== DDX54 ATP-dependent RNA helicase DDX54, Bos taurus ==

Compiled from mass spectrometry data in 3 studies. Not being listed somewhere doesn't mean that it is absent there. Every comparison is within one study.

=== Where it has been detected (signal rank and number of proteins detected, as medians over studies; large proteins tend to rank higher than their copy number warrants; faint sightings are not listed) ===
MDBK cells | rank 1200 of 3100 (1 study)
MDBK cells (Bos taurus with Caprine alphaherpesvirus 1) | rank 1300 of 3100 (1 study)
myoblasts | rank 2000 of 4800 (1 study)
granulosa cells | rank 2000 of 4100 (1 study)

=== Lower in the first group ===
primary bovine myoblast lines derived from skeletal muscle and expanded in culture; conventional differentiation medium vs undifferentiated myoblasts in myoblast medium: 1.5-fold (n=2)